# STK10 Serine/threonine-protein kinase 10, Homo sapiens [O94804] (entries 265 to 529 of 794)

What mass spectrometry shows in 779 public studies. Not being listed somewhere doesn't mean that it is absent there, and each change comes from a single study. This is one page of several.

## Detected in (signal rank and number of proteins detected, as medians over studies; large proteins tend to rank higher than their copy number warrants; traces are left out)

• aortic endothelial cells: no. 2300 of 6100 (2 studies, 1000 to 3500)
• HK-2 cells (Homo sapiens with Severe acute respiratory syndrome coronavirus 2): no. 1900 of 4300 (1 study)
• hTERT RPE-1 cells: no. 2600 of 7800 (2 studies, 1600 to 3500)
• dermal fibroblasts: no. 2200 of 5800 (7 studies, 1700 to 2800)
• valve interstitial cells: no. 2500 of 7600 (1 study)
• gingival fibroblasts (Homo sapiens with Human alphaherpesvirus 1): no. 2100 of 5200 (1 study)
• U-87 MG cells: no. 2500 of 7400 (3 studies, 1500 to 2500)
• MO3.13 cells: no. 1400 of 2400 (2 studies, 940 to 1900)
• SW480 cells: no. 2500 of 7400 (6 studies, 1900 to 3600)
• ACH-3P cells: no. 1500 of 2600 (1 study)
• astrocytes (Homo sapiens with Human immunodeficiency virus 1 with Severe acute respiratory syndrome coronavirus 2): no. 2200 of 5600 (1 study)
• bronchial epithelial cells: no. 2000 of 4600 (2 studies, 1600 to 2400)
• iPSC-derived astrocytes: no. 2400 of 6900 (3 studies, 2200 to 2900)
• cardiac organoids: no. 2400 of 6600 (1 study)
• skull: no. 1900 of 4200 (2 studies, 1600 to 2200)
• SCaBER cells: no. 2200 of 5400 (1 study)
• placental villi (Homo sapiens with Zika virus): no. 1700 of 3200 (1 study)
• hepatic stellate cells: no. 2400 of 6400 (1 study)
• HFF-1 cells: no. 2000 of 4700 (4 studies, 1600 to 2600)
• cancer cell lines: no. 2500 of 6900 (2 studies, 2300 to 2700)
• LS1034 cells: no. 2600 of 7900 (1 study)
• HUVEC: no. 2600 of 7500 (4 studies, 2100 to 4000)
• HT-1080 cells: no. 2700 of 8200 (3 studies, 2600 to 3500)
• Capan-2 cells: no. 2100 of 4900 (1 study)
• MEG-01 cells: no. 2600 of 7300 (2 studies, 2300 to 2800)
• hCMEC/D3 cells: no. 2200 of 5500 (2 studies, 2100 to 2300)
• proximal tubular epithelial cells: no. 2400 of 6400 (1 study)
• LN-18 cells: no. 1400 of 2300 (1 study)
• testis: no. 2300 of 5700 (1 study)
• granulosa cells: no. 2300 of 5700 (1 study)
• SK-MEL-147 cells: no. 2700 of 8000 (1 study)
• liver metastasis: no. 2600 of 7000 (1 study)
• kidney: no. 2100 of 4600 (2 studies, 820 to 3400)
• umbilical vein endothelial cells: no. 2300 of 5500 (4 studies, 1400 to 3100)
• breast cell lines: no. 1500 of 2300 (1 study)
• HBEC3-KT cells: no. 2100 of 4600 (1 study)
• olfactory neuroepithelial cells: no. 1700 of 2900 (1 study)
• WM-266-4 cells: no. 1500 of 2500 (1 study)
• SW620 cells: no. 2600 of 6800 (3 studies, 2500 to 4300)
• N/TERT keratinocytes: no. 2100 of 4700 (1 study)
• lung adenocarcinoma cells: no. 2600 of 7100 (2 studies, 2100 to 3100)
• Burkitt lymphoma tumor: no. 2200 of 4900 (1 study)
• DAOY cells: no. 2400 of 5900 (2 studies, 2200 to 2600)
• HPNE cells: no. 2200 of 4900 (1 study)
• MDA-MB-468 cells: no. 2400 of 6200 (4 studies, 1800 to 3400)
• GP2d cells: no. 2500 of 6200 (1 study)
• HFF-1 cells (Homo sapiens with Human betaherpesvirus 5): no. 2200 of 5100 (1 study)
• PC-3 cells: no. 2600 of 6600 (8 studies, middle half 2400 to 3000)
• EGI-1 cells: no. 2400 of 5800 (1 study)
• myoblasts (Homo sapiens with Zika virus): no. 1800 of 3300 (1 study)
• A549-ACE2 cells (Homo sapiens with Severe acute respiratory syndrome coronavirus 2): no. 2400 of 5500 (2 studies, 1800 to 3000)
• breast: no. 2600 of 6600 (2 studies, 1900 to 3400)
• podocytes: no. 1700 of 2700 (2 studies, 1500 to 1800)
• subcutaneous adipose tissue: no. 2000 of 3900 (1 study)
• HT-29 cells: no. 3100 of 9100 (3 studies, 970 to 4100)
• PC-3 and PC-3M cells: no. 1700 of 2600 (1 study)
• LOUCY cells: no. 2000 of 3600 (1 study)
• liver endothelial cells: no. 3000 of 8400 (1 study)
• myoblasts: no. 1900 of 3400 (1 study)
• SK-N-SH cells (Homo sapiens with Severe acute respiratory syndrome coronavirus 2): no. 2200 of 4600 (1 study)
• 143B cells: no. 2200 of 4500 (1 study)
• MCF-7 cells: no. 2600 of 6500 (18 studies, middle half 2100 to 3200)
• NCI-H1568 cells: no. 2800 of 7200 (1 study)
• breast tumor: no. 2500 of 5800 (2 studies, 1800 to 3200)
• bone marrow stromal stem cells: no. 2000 of 3700 (1 study)
• colorectal tumor: no. 3000 of 8000 (2 studies, 2500 to 3500)
• lung endothelial cells: no. 3100 of 8500 (1 study)
• glioma stem cells: no. 2800 of 7000 (3 studies, 2500 to 3200)
• nasal mucosa: no. 2200 of 4000 (1 study)
• SaOS-2 cells: no. 2900 of 7000 (1 study)
• KGN cells: no. 2200 of 4100 (3 studies, 1600 to 2400)
• head and neck squamous cell carcinoma tumor: no. 3300 of 9200 (1 study)
• meibomian gland carcinoma cells: no. 2100 of 3800 (1 study)
• pancreatic cancer cell lines: no. 2100 of 3500 (1 study)
• HCC1937 cells: no. 2300 of 4100 (1 study)
• NCI-H1975 cells: no. 2600 of 5500 (2 studies, 2100 to 3100)
• embryoid bodies: no. 3000 of 7200 (1 study)
• astrocytes: no. 2500 of 4800 (2 studies, 2100 to 2800)
• SCC13 cells: no. 2400 of 4400 (1 study)
• fibroblasts (Homo sapiens with Human betaherpesvirus 5): no. 3000 of 6900 (1 study)
• lung microvascular endothelial cells: no. 2400 of 4600 (1 study)
• Ishikawa cells: no. 3000 of 6800 (1 study)
• NB1 cells: no. 3300 of 8300 (2 studies, 2400 to 4100)
• embryonic stem cells: no. 3500 of 9300 (2 studies, 2100 to 4800)
• cancer-associated fibroblasts: no. 2900 of 6700 (2 studies, 1900 to 4000)
• HFF-1 cells (Homo sapiens with Monkeypox virus): no. 2000 of 3000 (1 study)
• melanoma tumor: no. 1900 of 2700 (1 study)
• low-grade serous ovarian carcinoma cell lines: no. 2700 of 5500 (1 study)
• organotypic epidermis: no. 3000 of 6700 (1 study)
• intestinal epithelial cell monolayers: no. 2700 of 5500 (1 study)
• enteroids: no. 2900 of 6300 (1 study)
• 22Rv1 cells: no. 2900 of 6200 (2 studies, 2500 to 3200)
• T47D cells: no. 2900 of 6200 (2 studies, 2100 to 3700)
• Panc-1 cells: no. 2900 of 6200 (6 studies, 690 to 4200)
• HCT116 cells: no. 3000 of 6700 (18 studies, middle half 2400 to 3700)
• HEK293T cells: no. 3100 of 7000 (22 studies, middle half 2500 to 3500)
• SK-OV-3 cells: no. 2300 of 3900 (1 study)
• U2OS cells: no. 3200 of 7400 (9 studies, middle half 2700 to 3700)
• MIA PaCa-2 cells: no. 3000 of 6500 (4 studies, 2800 to 5300)
• MOLT-4 cells: no. 2800 of 5600 (2 studies, 2400 to 3300)
• HMC3 cells: no. 3400 of 8100 (2 studies, 2300 to 4500)
• A549 cells (Homo sapiens with Severe acute respiratory syndrome coronavirus 2): no. 2900 of 6000 (2 studies, 2700 to 3200)
• VL-17A cells: no. 3000 of 6100 (1 study)
• kidney endothelial cells: no. 3500 of 8500 (1 study)
• OMM2.5 cells: no. 2200 of 3400 (1 study)
• NLF cells: no. 2300 of 3600 (1 study)
• SK-HEP-1 cells: no. 2300 of 3600 (1 study)
• Hep3B2.1-7 cells: no. 3100 of 6600 (1 study)
• A1847 cells: no. 2600 of 4400 (1 study)
• AC16 cells: no. 3100 of 6500 (2 studies, 2900 to 3400)
• EA.hy926 cells: no. 3500 of 7900 (2 studies, 3100 to 3800)
• H1299 cells: no. 3400 of 7500 (2 studies, 2800 to 4000)
• brain microvascular endothelial cells: no. 2800 of 5100 (4 studies, 2500 to 3400)
• coronary artery smooth muscle cells: no. 2400 of 3800 (1 study)
• DKFZ-BT66 cells: no. 3000 of 5700 (1 study)
• tumor pericytes: no. 2900 of 5600 (1 study)
• urothelial tumoroids: no. 2400 of 3800 (1 study)
• LS180 cells: no. 4100 of 11000 (1 study)
• SK-BR-3 cells: no. 3000 of 5700 (2 studies, 2900 to 3000)
• A431/CCKBR cells: no. 2400 of 3500 (1 study)
• transplanted colon organoids: no. 3300 of 6700 (1 study)
• skin: no. 2700 of 4700 (3 studies, 1200 to 2900)
• SH-SY5Y cells: no. 3700 of 8400 (9 studies, middle half 3000 to 4400)
• Tig120 fibroblasts: no. 2300 of 3500 (1 study)
• ARPE-19 cells: no. 3600 of 8300 (1 study)
• DKFZ-BT40 cells: no. 3000 of 5600 (1 study)
• A549 cells (Homo sapiens with Influenza B virus): no. 2900 of 5300 (1 study)
• Jurkat cells: no. 3500 of 7500 (9 studies, middle half 2900 to 3600)
• K562 cells: no. 3500 of 7700 (7 studies, 1300 to 5300)
• OPM-2 cells: no. 3600 of 8100 (1 study)
• OE33 cells: no. 3000 of 5500 (1 study)
• glioblastoma cells: no. 3400 of 7200 (3 studies, 2300 to 4100)
• bone marrow mesenchymal stromal cells: no. 3100 of 5800 (1 study)
• ERα-CALUX cells: no. 2800 of 4700 (1 study)
• SKOV3-IP1 cells: no. 3300 of 6300 (1 study)
• brain endothelial cells: no. 3800 of 8500 (1 study)
• A549 cells: no. 3500 of 7300 (15 studies, middle half 2700 to 4100)
• BeWo b30 cells: no. 2600 of 4000 (1 study)
• colon mucosa: no. 2800 of 4600 (2 studies, 2500 to 3100)
• oral squamous cell carcinoma: no. 2800 of 4600 (1 study)
• RPTEC/TERT1 cells: no. 2700 of 4000 (1 study)
• GSC456 glioblastoma stem cells: no. 3500 of 7000 (1 study)
• lung tumor: no. 3500 of 6600 (3 studies, 1900 to 4000)
• EBC-1 cells: no. 3600 of 7100 (1 study)
• MNT-1 cells: no. 3200 of 5800 (2 studies, 2400 to 4100)
• colorectal cancer organoids: no. 3400 of 6300 (2 studies, 3000 to 3800)
• SNU-387 cells: no. 3400 of 6300 (2 studies, 2700 to 4100)
• ovarian tumor: no. 3700 of 7300 (3 studies, 3200 to 4100)
• esophagus: no. 3300 of 5900 (2 studies)
• Flp-In T-REx 293 cells: no. 4000 of 8300 (1 study)
• DLD-1 cells: no. 4100 of 8900 (3 studies, 4100 to 4800)
• colon: no. 3000 of 4800 (3 studies, 1100 to 3000)
• liver: no. 3100 of 5100 (7 studies, 2000 to 4600)
• liver spheroids: no. 3400 of 5900 (1 study)
• bladder cancer cell lines: no. 3100 of 4900 (1 study)
• A549-ACE2 cells (Homo sapiens with Severe acute respiratory syndrome-related coronavirus): no. 3100 of 4800 (1 study)
• A549 cells (Homo sapiens with Influenza A virus): no. 4100 of 8600 (3 studies, 3900 to 4500)
• NCI-H2030 cells: no. 3400 of 5600 (2 studies, 3200 to 3500)
• induced pluripotent stem cells: no. 3900 of 7700 (9 studies, middle half 3100 to 4600)
• A549-hACE2 cells (Homo sapiens with Severe acute respiratory syndrome coronavirus 2): no. 3700 of 6700 (1 study)
• Huh1 cells: no. 3500 of 5900 (2 studies, 2200 to 4700)
• SK-N-BE(2) cells: no. 3700 of 6600 (2 studies, 3600 to 3700)
• Calu-3 cells (Homo sapiens with Severe acute respiratory syndrome coronavirus 2): no. 3900 of 7400 (3 studies, 1500 to 4100)
• SNU-C5 cells (Homo sapiens with Escherichia coli): no. 4400 of 9100 (1 study)
• lymphoma cell lines: no. 4400 of 9100 (1 study)
• A431 cells: no. 4100 of 8000 (2 studies, 3100 to 5100)
• SNU-C5 cells: no. 4100 of 8000 (1 study)
• KCNR cells: no. 4300 of 8700 (1 study)
• Huh7 cells: no. 4100 of 7900 (6 studies, 2500 to 5500)
• NCI-H292 cells: no. 3600 of 6000 (1 study)
• PNT1A cells: no. 3400 of 5300 (1 study)
• SK-N-BE(2) cells (Homo sapiens with Human alphaherpesvirus 3): no. 3500 of 5600 (1 study)
• H460 cells: no. 3800 of 6500 (1 study)
• right atrium: no. 3400 of 5200 (1 study)
• A2780 cells: no. 4100 of 7600 (2 studies, 3800 to 4400)
• SU.86.86 cells: no. 4200 of 7900 (1 study)
• HepG2 cells: no. 4300 of 8200 (7 studies, 1600 to 5500)
• Caco-2 cells (Homo sapiens with Severe acute respiratory syndrome coronavirus 2): no. 4100 of 7400 (1 study)
• A549-hACE2 cells: no. 3900 of 6700 (1 study)
• Mast97 cells: no. 4500 of 8700 (1 study)
• HEK293 cells: no. 4100 of 7200 (22 studies, middle half 2900 to 4700)
• pancreatic stroma: no. 3500 of 5300 (1 study)
• DU145 cells: no. 3800 of 6200 (2 studies, 3300 to 4400)
• MAST109 cells: no. 4600 of 8700 (1 study)
• U251 cells: no. 4100 of 6600 (2 studies, 3600 to 4500)
• Calu-3 cells: no. 4300 of 7400 (2 studies, 4200 to 4500)
• gastric cancer cell lines: no. 4400 of 7500 (1 study)
• colon cancer cells: no. 4000 of 6100 (1 study)
• 293T cells (Homo sapiens with Severe acute respiratory syndrome coronavirus 2): no. 4400 of 7600 (1 study)
• SW1463 cells: no. 4700 of 8600 (1 study)
• skin organoid epidermis: no. 4300 of 7100 (1 study)
• mammary xenograft tumor (Homo sapiens with Mus musculus): no. 4600 of 8100 (1 study)
• myocardium: no. 4000 of 6000 (1 study)
• 293T cells: no. 4500 of 7600 (1 study)
• prostate cancer cells: no. 5100 of 9600 (1 study)
• synovial fibroblasts: no. 4000 of 6000 (1 study)
• Flp-In 293 cells: no. 4600 of 7700 (1 study)
• colon goblet cells: no. 4400 of 6800 (1 study)
• kidney tubulointerstitium: no. 4400 of 6800 (1 study)
• PEO1 cells: no. 4300 of 6300 (1 study)
• intestinal organoid monolayers (Homo sapiens with microbial community): no. 4300 of 6300 (1 study)
• choroid plexus organoids: no. 4300 of 6300 (1 study)
• colon organoids: no. 4700 of 7500 (1 study)
• colorectal adenoma: no. 4300 of 6300 (2 studies, 3600 to 5100)
• QBI-293 cells: no. 4600 of 7000 (1 study)
• Ewing sarcoma cells: no. 4700 of 7300 (1 study)
• HAP1 cells: no. 4700 of 7200 (7 studies, 2700 to 5800)
• OV81.2 cells: no. 4700 of 7200 (1 study)
• iPSC-derived retinal pigment epithelium: no. 4800 of 7600 (1 study)
• patient-derived tumoroids: no. 4600 of 6600 (1 study)
• iPSC-derived neuronal cells: no. 5000 of 7600 (1 study)
• N/TERT-1 keratinocytes: no. 4700 of 6900 (1 study)
• IMR-90 cells: no. 5000 of 7500 (1 study)
• HEK293 Flp-In cells: no. 5400 of 8400 (1 study)
• iPSC-derived cardiomyocytes: no. 5500 of 8800 (2 studies, 3900 to 7000)
• Huh7 cells (Homo sapiens with Severe acute respiratory syndrome coronavirus 2): no. 5200 of 7600 (1 study)
• neural stem cells: no. 5500 of 8400 (2 studies, 4100 to 6900)
• T-REx-293 cells: no. 5900 of 8900 (1 study)

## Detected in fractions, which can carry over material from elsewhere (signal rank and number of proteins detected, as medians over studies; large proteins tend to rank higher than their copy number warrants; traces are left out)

• metastatic melanoma tissue, extracellular vesicles: no. 200 of 6000 (1 study)
• plasma cells, cell surface: no. 160 of 3500 (1 study)
• regulatory T cells, extracellular vesicles: no. 79 of 840 (1 study)
• CD4+ T cells, extracellular vesicles: no. 120 of 1000 (1 study)
• PLB-985 cells, extracellular vesicles (Homo sapiens with Aspergillus fumigatus): no. 160 of 1500 (1 study)
• PLB-985 cells, extracellular vesicles: no. 160 of 1500 (1 study)
• fibroblasts, organelles (Homo sapiens with Murine respirovirus): no. 400 of 6700 (1 study)
• CD8+ T cells, extracellular vesicles: no. 120 of 580 (1 study)
• natural killer cells, extracellular vesicles: no. 140 of 700 (1 study)
• fibroblasts, organelles: no. 460 of 6700 (1 study)
• HFFF-TERT fibroblasts, cell surface: no. 320 of 1900 (2 studies, 230 to 400)
• neutrophils, cytosol: no. 300 of 1500 (1 study)
• fibroblasts, cytosol (Homo sapiens with Murine respirovirus): no. 600 of 5900 (1 study)
• fibroblasts, cytosol: no. 680 of 6100 (1 study)
• MDA-MB-231 cells, sheddome supernatant: no. 400 of 2100 (1 study)
• primary NK cells, extracellular vesicles: no. 390 of 1700 (1 study)
• iPSC-derived cardiac fibroblast matrix, decellularized extracellular matrix: no. 700 of 5700 (1 study)
• iPSC-derived astrocytes, extracellular vesicles: no. 600 of 3600 (1 study)
• nasal epithelial cells, mucus: no. 640 of 4000 (1 study)
• MOLM-14 cells, extracellular vesicles: no. 570 of 2800 (1 study)
• iPSC-derived astrocytes, extracellular vesicles (Homo sapiens with JC polyomavirus): no. 670 of 3600 (1 study)
• KBM-7 cells, chromatin: no. 650 of 3200 (1 study)
• C91/PL cells, virions (Homo sapiens with Human T-lymphotropic virus 1): no. 520 of 2100 (1 study)
• bronchial epithelial cells, mucus: no. 780 of 4000 (1 study)
• KG-1a cells, SMA-resistant membranes: no. 660 of 2700 (1 study)
• HEK293T cells, extracellular vesicles: no. 840 of 4200 (1 study)
• MDA-MB-231 cells, culture medium: no. 750 of 3000 (1 study)
• MOLM-13 cells, mitochondria: no. 630 of 2100 (1 study)
• KE-37 cells, centrosomes: no. 760 of 3000 (1 study)
• TOM-1 cells, cell surface: no. 690 of 2300 (1 study)
• fibroblasts, nucleus (Homo sapiens with Murine respirovirus): no. 1300 of 6600 (1 study)
• Jurkat cells, extracellular vesicles: no. 1100 of 4600 (1 study)
• fibroblasts, nucleus: no. 1400 of 6600 (1 study)
• LAPC-4 cells, extracellular vesicles: no. 1500 of 5600 (1 study)

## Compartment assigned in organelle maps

• cytoplasm (UniProt gives cell membrane): MRC-5 cells, fibroblasts
• dense cytosol (UniProt gives cell membrane): MRC-5 cells, fibroblasts

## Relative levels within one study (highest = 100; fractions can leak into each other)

• haematopoietic and lymphoid cancer cell lines 100, skin cancer cell lines 82, pleura cancer cell lines 64, thyroid cancer cells 58, down to prostate cancer cell lines 20
• HCC1937 cells 100, HCC1954 cells 80, BT-549 cells 73, MCF7 cells 66, down to HCC1187 cells 42
• MDA-MB-157 cells 100, BT-20 cells 75, SUM149PT cells 73, HCC38 cells 55, down to CAL-51 cells 32
• MDA-MB-231 cells 100, HCC1937 cells 75, MDA-MB-468 cells 66, BT-549 cells 53, down to HCC2157 cells 29
• Kupffer cells 100, liver sinusoidal endothelial cells 31, hepatic stellate cells 12
• foreskin fibroblasts 100, induced pluripotent stem cells 31, embryoid bodies 26
• RKO cells 100, HT-29 cells 90, induced pluripotent stem cells 39
• foreskin fibroblasts 100, embryonic stem cells 36, embryoid bodies 35
• foreskin fibroblasts 100, embryoid bodies 60, embryonic stem cells 34
• TOM-1 cells cell surface 100, SEM cells cell surface 79, SUP-B15 cells cell surface 49, BV-173 cells cell surface 48, down to BEL-1 cells cell surface 9
• PLB-985 cells 100, KG-1a cells 96, KG-1 cells 91, SD-1 cells 85, down to SET-2 cells 24